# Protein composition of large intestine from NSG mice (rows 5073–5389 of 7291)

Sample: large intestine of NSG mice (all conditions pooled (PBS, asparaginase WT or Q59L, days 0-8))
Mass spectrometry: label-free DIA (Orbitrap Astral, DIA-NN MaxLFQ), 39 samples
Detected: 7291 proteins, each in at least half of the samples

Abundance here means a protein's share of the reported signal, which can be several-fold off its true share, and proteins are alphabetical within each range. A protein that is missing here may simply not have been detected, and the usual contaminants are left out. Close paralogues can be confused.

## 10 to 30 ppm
Aaas (Aladin); Abca3 (Phospholipid-transporting ATPase ABCA3); Abcb6 (ATP-binding cassette sub-family B member 6); Abcc10 (ATP-binding cassette sub-family C member 10); Adam9 (Disintegrin and metalloproteinase domain-containing protein 9); Adcy6 (Adenylate cyclase type 6); Afap1 (Actin filament-associated protein 1); Afm (Afamin); Ahctf1 (Protein ELYS); Alas1 (5-aminolevulinate synthase, non-specific, mitochondrial); Alpl (Alkaline phosphatase, tissue-nonspecific isozyme); Amph (Amphiphysin); Anapc4 (Anaphase-promoting complex subunit 4); Anapc5 (Anaphase-promoting complex subunit 5).
Ankib1 (Ankyrin repeat and IBR domain-containing protein 1); Ankrd10 (Ankyrin repeat domain-containing protein 10); Ap4m1 (AP-4 complex subunit mu-1); Apbb1ip (Amyloid beta A4 precursor protein-binding family B member 1-interacting protein); Arhgap18 (Rho GTPase-activating protein 18); Arhgap32 (Rho GTPase-activating protein 32); Arhgap6 (Rho GTPase-activating protein 6); Arhgef6 (Rho guanine nucleotide exchange factor 6); Arl6ip4 (ADP-ribosylation factor-like protein 6-interacting protein 4); Arvcf (Splicing regulator ARVCF); Asap2 (Arf-GAP with SH3 domain, ANK repeat and PH domain-containing protein 2); Atp6v0c (V-type proton ATPase 16 kDa proteolipid subunit c); Atpaf2 (ATP synthase mitochondrial F1 complex assembly factor 2); Axl (Tyrosine-protein kinase receptor UFO).
B3galt2 (Beta-1,3-galactosyltransferase 2); B3galt4 (Beta-1,3-galactosyltransferase 4); Bcl2 (Apoptosis regulator Bcl-2); Bloc1s1 (Biogenesis of lysosome-related organelles complex 1 subunit 1); Bltp3b (Bridge-like lipid transfer protein family member 3B); C1s1 (Complement C1s-1 subcomponent); C5ar1 (C5a anaphylatoxin chemotactic receptor 1); C8a (Complement component C8 alpha chain); Casp12 (Caspase-12); Cblb (E3 ubiquitin-protein ligase CBL-B); Ccdc134 (Coiled-coil domain-containing protein 134); Cd14 (Monocyte differentiation antigen CD14); Cdk17 (Cyclin-dependent kinase 17); Cdkn2c (Cyclin-dependent kinase 4 inhibitor C).
Cdx2 (Homeobox protein CDX-2); Cemip2 (Cell surface hyaluronidase); Cend1 (Cell cycle exit and neuronal differentiation protein 1); Cfap418 (Cilia- and flagella-associated protein 418); Cfi (Complement factor I); Chac2 (Putative glutathione-specific gamma-glutamylcyclotransferase 2); Chaf1b (Chromatin assembly factor 1 subunit B); Chd8 (Chromodomain-helicase-DNA-binding protein 8); Chmp4c (Charged multivesicular body protein 4c); Chmp6 (Charged multivesicular body protein 6); Ciz1 (CDKN1A interacting zinc finger protein 1); Cln5 (Bis(monoacylglycero)phosphate synthase CLN5); Cmtm6 (CKLF-like MARVEL transmembrane domain-containing protein 6); Col5a2 (Collagen alpha-2(V) chain).
Cops7b (COP9 signalosome complex subunit 7b); Coq3 (Ubiquinone biosynthesis O-methyltransferase, mitochondrial); Cracd (Capping protein-inhibiting regulator of actin dynamics); Crtc2 (CREB-regulated transcription coactivator 2); Csnk1g3 (Casein kinase I isoform gamma-3); Cstf2t (Cleavage stimulation factor subunit 2 tau variant); Cuedc2 (CUE domain-containing protein 2); Cwf19l2 (CWF19-like protein 2); Cxxc1 (CXXC-type zinc finger protein 1); Cybb (NADPH oxidase 2); Cyp39a1 (24-hydroxycholesterol 7-alpha-hydroxylase); Dagla (Diacylglycerol lipase-alpha); Ddx41 (Probable ATP-dependent RNA helicase DDX41); Ddx47 (Probable ATP-dependent RNA helicase DDX47).
Dgkq (Diacylglycerol kinase theta); Dhrs13 (Dehydrogenase/reductase SDR family member 13); Dis3l (DIS3-like exonuclease 1); Dnajc30 (DnaJ homolog subfamily C member 30, mitochondrial); Dock2 (Dedicator of cytokinesis protein 2); Dpp6 (A-type potassium channel modulatory protein DPP6); Eif4ebp2 (Eukaryotic translation initiation factor 4E-binding protein 2); Elf3 (ETS-related transcription factor Elf-3); Elp4 (Elongator complex protein 4); Entpd2 (Ectonucleoside triphosphate diphosphohydrolase 2); Entpd3 (Ectonucleoside triphosphate diphosphohydrolase 3); Ep300 (Histone acetyltransferase p300); Epb41l4b (Band 4.1-like protein 4B); Erg28 (Ergosterol biosynthetic protein 28 homolog).
Erlec1 (Endoplasmic reticulum lectin 1); Ern2 (Serine/threonine-protein kinase/endoribonuclease IRE2); Etv6 (Transcription factor ETV6); Exosc3 (Exosome complex component RRP40); Exosc6 (Exosome complex component MTR3); Fam110c (Protein FAM110C); Fbxl22 (F-box and leucine-rich protein 22); Fbxo6 (F-box only protein 6); Fgfr2 (Fibroblast growth factor receptor 2); Filip1 (Filamin-A-interacting protein 1); Flad1 (FAD synthase); Fut11 (GDP-fucose protein O-fucosyltransferase 4); Gatb (Glutamyl-tRNA(Gln) amidotransferase subunit B, mitochondrial); Gigyf1 (GRB10-interacting GYF protein 1).
Gmfg (Glia maturation factor gamma); Gnptab (N-acetylglucosamine-1-phosphotransferase subunits alpha/beta); Gorab (RAB6-interacting golgin); Gpr89 (Golgi pH regulator); Gtf2h2 (General transcription factor IIH subunit 2); H2-Ab1 (H-2 class II histocompatibility antigen, A-D beta chain); Hck (Tyrosine-protein kinase HCK); Hdac3 (Histone deacetylase 3); Hdac5 (Histone deacetylase 5); Hells (Lymphocyte-specific helicase); Herc2 (E3 ubiquitin-protein ligase HERC2); Hmbs (Porphobilinogen deaminase); Homer1 (Homer protein homolog 1); Ift22 (Intraflagellar transport protein 22 homolog).
Igsf3 (Immunoglobulin superfamily member 3); Impact (Protein IMPACT); Inpp5f (Phosphatidylinositide phosphatase SAC2); Ip6k1 (Inositol hexakisphosphate kinase 1); Ireb2 (Iron-responsive element-binding protein 2); Itga8 (Integrin alpha-8); Itpkc (Inositol-trisphosphate 3-kinase C); Jak1 (Tyrosine-protein kinase JAK1); Jakmip1 (Janus kinase and microtubule-interacting protein 1); Jmy (Junction-mediating and -regulatory protein); Kat7 (Histone acetyltransferase KAT7); Kcnn2 (Small conductance calcium-activated potassium channel protein 2); Kcnq1 (Potassium voltage-gated channel subfamily KQT member 1); Kctd14 (Potassium channel tetramerisation domain containing 14).
Kiaa0319l (Dyslexia-associated protein KIAA0319-like protein); Kiaa0513 (Uncharacterized protein KIAA0513); Kiaa1671 (Uncharacterized protein KIAA1671); Kidins220 (Kinase D-interacting substrate of 220 kDa); Kif1a (Kinesin-like protein KIF1A); Kif1b (Kinesin-like protein KIF1B); Kif3a (Kinesin-like protein KIF3A); Kifap3 (Kinesin-associated protein 3); Klf3 (Krueppel-like factor 3); Kpna2 (Importin subunit alpha-1); Lamb3 (Laminin subunit beta-3); Limch1 (LIM and calponin homology domains-containing protein 1); Lipt2 (Octanoyl-[acyl-carrier-protein]:protein N-octanoyltransferase LIPT2, mitochondrial); Lmcd1 (LIM and cysteine-rich domains protein 1).
Lpcat2 (Lysophosphatidylcholine acyltransferase 2); Lsg1 (Large subunit GTPase 1 homolog); Ltv1 (Protein LTV1 homolog); Ly75 (Lymphocyte antigen 75); Macrod1 (ADP-ribose glycohydrolase MACROD1); Magi1 (Membrane-associated guanylate kinase, WW and PDZ domain-containing protein 1); Map7d1 (MAP7 domain-containing protein 1); Mblac1 (Metallo-beta-lactamase domain-containing protein 1); Meaf6 (Chromatin modification-related protein MEAF6); Med1 (Mediator of RNA polymerase II transcription subunit 1); Med4 (Mediator of RNA polymerase II transcription subunit 4); Meis1 (Homeobox protein Meis1); Mettl13 (eEF1A lysine and N-terminal methyltransferase); Mettl27 (Methyltransferase like 27).
Mff (Mitochondrial fission factor); Micall2 (MICAL-like protein 2); Miga2 (Mitoguardin 2); Mmp2 (72 kDa type IV collagenase); Mob4 (MOB-like protein phocein); Morc3 (MORC family CW-type zinc finger protein 3); Morf4l2 (Mortality factor 4-like protein 2); Mpdz (Multiple PDZ domain protein); Mrc2 (C-type mannose receptor 2); Mrpl34 (Large ribosomal subunit protein bL34m); Mrpl54 (Large ribosomal subunit protein mL54); Mrps14 (Small ribosomal subunit protein uS14m); Mtfr1l (Mitochondrial fission regulator 1-like); Mtrf1l (Peptide chain release factor 1-like, mitochondrial).
Mvb12a (Multivesicular body subunit 12A); Myo9b (Unconventional myosin-IXb); Naa16 (N-alpha-acetyltransferase 16, NatA auxiliary subunit); Naaladl2 (N-acetylated alpha-linked acidic dipeptidase-like 2); Nav1 (Neuron navigator 1); Ncf4 (Neutrophil cytosol factor 4); Nckipsd (NCK-interacting protein with SH3 domain); Ncoa2 (Nuclear receptor coactivator 2); Ncoa7 (Nuclear receptor coactivator 7); Ndufaf5 (Arginine-hydroxylase NDUFAF5, mitochondrial); Ndufaf7 (Protein arginine methyltransferase NDUFAF7, mitochondrial); Nfasc (Neurofascin); Ngdn (Neuroguidin); Nherf4 (Na(+)/H(+) exchange regulatory cofactor NHE-RF4).
Nhlrc1 (E3 ubiquitin-protein ligase NHLRC1); Nipbl (Nipped-B-like protein); Nkap (NF-kappa-B-activating protein); Nmu (Neuromedin-U); Nop16 (Nucleolar protein 16); Nosip (Nitric oxide synthase-interacting protein); Noxa1 (NADPH oxidase activator 1); Npc1 (NPC intracellular cholesterol transporter 1); Pdcl (Phosducin-like protein); Pde1b (Dual specificity calcium/calmodulin-dependent 3',5'-cyclic nucleotide phosphodiesterase 1B); Pdgfrb (Platelet-derived growth factor receptor beta); Pelo (Protein pelota homolog); Phf24 (PHD finger protein 24); Phf6 (PHD finger protein 6).
Phf8 (Histone lysine demethylase PHF8); Pik3c2a (Phosphatidylinositol 4-phosphate 3-kinase C2 domain-containing subunit alpha); Pik3ca (Phosphatidylinositol 4,5-bisphosphate 3-kinase catalytic subunit alpha isoform); Pitpnm3 (Membrane-associated phosphatidylinositol transfer protein 3); Pkia (cAMP-dependent protein kinase inhibitor alpha); Plek (Pleckstrin); Plekha1 (Pleckstrin homology domain-containing family A member 1); Plrg1 (Pleiotropic regulator 1); Plscr3 (Phospholipid scramblase 3); Plxna1 (Plexin-A1); Pmm1 (Phosphomannomutase 1); Pola1 (DNA polymerase alpha catalytic subunit); Pou2f1 (POU domain, class 2, transcription factor 1); Prkab2 (5'-AMP-activated protein kinase subunit beta-2).
Prune2 (Protein prune homolog 2); Ptcd2 (Pentatricopeptide repeat-containing protein 2, mitochondrial); Ptpn2 (Tyrosine-protein phosphatase non-receptor type 2); Ptprj (Receptor-type tyrosine-protein phosphatase eta); Pum3 (Pumilio homolog 3); Pus7l (Pseudouridylate synthase PUS7L); Pxdn (Peroxidasin homolog); Ranbp10 (Ran-binding protein 10); Rasef (Ras and EF-hand domain-containing protein homolog); Rbm15 (RNA-binding protein 15); Rcbtb1 (RCC1 and BTB domain-containing protein 1); Rcl1 (RNA 3'-terminal phosphate cyclase-like protein); Reep3 (Receptor expression-enhancing protein 3); Rem1 (GTP-binding protein REM 1).
Rerg (Ras-related and estrogen-regulated growth inhibitor); Rnaseh2a (Ribonuclease H2 subunit A); Rnaseh2c (Ribonuclease H2 subunit C); Rnf113a2 (Ring finger protein 113A2); Rpl7l1 (Large ribosomal subunit protein uL30-like 1); Rpusd3 (Mitochondrial mRNA pseudouridine synthase Rpusd3); Rpusd4 (Pseudouridylate synthase RPUSD4, mitochondrial); Rrs1 (Ribosome biogenesis regulatory protein homolog); Rundc1 (RUN domain-containing protein 1); Ryr2 (Ryanodine receptor 2); S100b (Protein S100-B); Samd4b (Protein Smaug homolog 2); Scarf2 (Scavenger receptor class F member 2); Sccpdh (Saccharopine dehydrogenase-like oxidoreductase).
Septin3 (Neuronal-specific septin-3); Serpina6 (Corticosteroid-binding globulin); Sgsm1 (Small G protein signaling modulator 1); Sh3bp1 (SH3 domain-binding protein 1); Sipa1l1 (Signal-induced proliferation-associated 1-like protein 1); Sipa1l3 (Signal-induced proliferation-associated 1-like protein 3); Slc20a2 (Sodium-dependent phosphate transporter 2); Slc25a40 (Mitochondrial glutathione transporter SLC25A40); Slc35b3 (Adenosine 3'-phospho 5'-phosphosulfate transporter 2); Slc5a3 (Sodium/myo-inositol cotransporter); Slc5a8 (Sodium-coupled monocarboxylate transporter 1); Slc8a2 (Sodium/calcium exchanger 2); Snrnp27 (U4/U6.U5 small nuclear ribonucleoprotein 27 kDa protein); Snx15 (Sorting nexin-15).
Spats2l (SPATS2-like protein); Spen (Msx2-interacting protein); Spin1 (Spindlin-1); Spon1 (Spondin-1); Spryd7 (SPRY domain-containing protein 7); Sptb (Spectrin beta chain, erythrocytic); Sqle (Squalene monooxygenase); Srpk1 (SRSF protein kinase 1); Stn1 (CST complex subunit STN1); Suds3 (Sin3 histone deacetylase corepressor complex component SDS3); Surf6 (Surfeit locus protein 6); Syn3 (Synapsin-3); Syt13 (Synaptotagmin-13); Tango2 (Transport and Golgi organization 2 homolog).
Tapbpl (Tapasin-related protein); Tbc1d4 (TBC1 domain family member 4); Tbc1d9b (TBC1 domain family member 9B); Tbce (Tubulin-specific chaperone E); Tcea3 (Transcription elongation factor A protein 3); Terf2 (Telomeric repeat-binding factor 2); Thap11 (THAP domain-containing protein 11); Thg1l (Probable tRNA(His) guanylyltransferase); Tifa (TRAF-interacting protein with FHA domain-containing protein A); Tmem119 (Transmembrane protein 119); Tmem126b (Complex I assembly factor TMEM126B, mitochondrial); Tmem168 (Transmembrane protein 168); Tmem63b (Mechanosensitive cation channel TMEM63B); Tmppe (Transmembrane protein with metallophosphoesterase domain).
Tnip1 (TNFAIP3-interacting protein 1); Tnrc6b (Trinucleotide repeat-containing gene 6B protein); Tram1 (Translocating chain-associated membrane protein 1); Trappc6a (Trafficking protein particle complex subunit 6A); Trim21 (E3 ubiquitin-protein ligase TRIM21); Trim65 (E3 ubiquitin-protein ligase TRIM65); Trmt1l (tRNA (guanine(27)-N(2))-dimethyltransferase); Trpv2 (Transient receptor potential cation channel subfamily V member 2); Trrap (Transformation/transcription domain-associated protein); Tsc2 (Tuberin); Tsen54 (tRNA-splicing endonuclease subunit Sen54); Tspan14 (Tetraspanin-14); Ttc7a (Tetratricopeptide repeat protein 7A); Tubgcp2 (Gamma-tubulin complex component 2).
Tusc3 (Dolichyl-diphosphooligosaccharide--protein glycosyltransferase subunit TUSC3); Tyk2 (Non-receptor tyrosine-protein kinase TYK2); Ube2g2 (Ubiquitin-conjugating enzyme E2 G2); Ubl7 (Ubiquitin-like protein 7); Uck2 (Uridine-cytidine kinase 2); Uhrf2 (E3 ubiquitin-protein ligase UHRF2); Upf3b (UPF3 regulator of nonsense transcripts homolog B (yeast)); Usp25 (Ubiquitin carboxyl-terminal hydrolase 25); Uxs1 (UDP-glucuronic acid decarboxylase 1); Vma22 (Vacuolar ATPase assembly protein VMA22); Vmp1 (Vacuole membrane protein 1); Vnn1 (Pantetheinase); Wdr20 (WD repeat-containing protein 20); Wdr43 (WD repeat-containing protein 43).
Wdr55 (WD repeat-containing protein 55); Wdr70 (WD repeat-containing protein 70); Wiz (Protein Wiz); Xiap (E3 ubiquitin-protein ligase XIAP); Ythdf2 (YTH domain-containing family protein 2); Zfyve1 (Zinc finger FYVE domain-containing protein 1); Zmynd11 (Zinc finger MYND domain-containing protein 11); Znrf2 (E3 ubiquitin-protein ligase ZNRF2); Zswim8 (Zinc finger SWIM domain-containing protein 8).